# VWF – von Willebrand factor, Bos taurus

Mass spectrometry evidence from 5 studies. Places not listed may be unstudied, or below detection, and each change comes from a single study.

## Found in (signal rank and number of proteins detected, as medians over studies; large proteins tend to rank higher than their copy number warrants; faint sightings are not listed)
* blood serum: #150 of 400 (1 study)
* corpus luteum: #930 of 1700 (1 study)
* peripheral blood lymphocytes: #1300 of 1900 (1 study)

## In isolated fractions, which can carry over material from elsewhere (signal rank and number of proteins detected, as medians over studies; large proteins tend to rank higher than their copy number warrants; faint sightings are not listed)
* fetal bovine serum, small extracellular vesicles: #140 of 800 (1 study)
* blood serum, filter-retained particles: #250 of 1100 (1 study)

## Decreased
* estrous cycle day 8-12 vs day 5-7 — corpus luteum of German Fleckvieh dairy cows — 3.5x (n=8)
* heat inactivation after EV depletion vs no heat inactivation — small extracellular vesicles isolated by ultracentrifugation from foetal bovine serum — 3.2x (n=3)
* heat inactivation after EV depletion vs heat inactivation before EV depletion — small extracellular vesicles isolated by ultracentrifugation from foetal bovine serum — 2.8x (n=3)